**Metrn (Meteorin) in Mus musculus**

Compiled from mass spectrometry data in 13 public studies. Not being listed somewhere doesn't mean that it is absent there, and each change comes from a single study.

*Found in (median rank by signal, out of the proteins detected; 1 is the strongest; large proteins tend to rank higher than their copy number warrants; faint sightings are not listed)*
- cerebrospinal fluid [no. 260 of 1100 (7 studies, 190 to 420)]
- amniotic fluid [no. 280 of 530 (1 study)]

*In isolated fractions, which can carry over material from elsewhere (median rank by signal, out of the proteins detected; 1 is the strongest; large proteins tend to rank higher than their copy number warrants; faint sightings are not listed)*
- cortical cultures, culture medium [no. 530 of 2500 (1 study)]
- astrocytes, culture medium [no. 680 of 3400 (1 study)]

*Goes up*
- proximal tubule megalin deletion vs Cre-negative control, before cardiac arrest and CPR — 24 h urine collections from adult LRP2(fl/fl);apoE-Cre mice — 5-fold (n=2)

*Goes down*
- trametinib plus nintedanib (3 days) vs untreated — secreted proteins in concentrated culture supernatant of mouse 9091 pancreatic cancer cells — 2.6-fold (n=3)
- trametinib plus nintedanib (7 days) vs untreated — secreted proteins in concentrated culture supernatant of mouse 9091 pancreatic cancer cells — quantified only in 9091 control (n=3)
- day 17 vs day 11 — amniotic fluid of mouse fetuses — 10-fold (n=3)
- 18 months vs 3 months of age, A30P transgenic — cerebrospinal fluid of mice — 2.4-fold (n=6)
- BB94 vs DMSO — conditioned medium of cultured pancreatic cancer cells derived from KPCP mouse tumors — 1.5-fold (n=3)